espE (ESX-1 secretion-associated protein EspE), Mycobacterium tuberculosis

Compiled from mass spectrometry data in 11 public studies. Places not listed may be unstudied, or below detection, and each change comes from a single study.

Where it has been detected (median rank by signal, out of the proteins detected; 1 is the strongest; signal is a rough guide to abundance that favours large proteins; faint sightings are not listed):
cultured cells — #550 of 2000 (10 studies, middle half 210 to 910)

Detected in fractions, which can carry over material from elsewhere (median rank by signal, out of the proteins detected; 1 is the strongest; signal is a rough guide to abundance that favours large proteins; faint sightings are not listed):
cultured cells, culture medium — #150 of 730 (1 study)

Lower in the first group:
acid stress pH 4.5 vs pH 6.5 [culture filtrate of Mycobacterium tuberculosis clinical isolate S169 cultures]: 3.6x (n=3)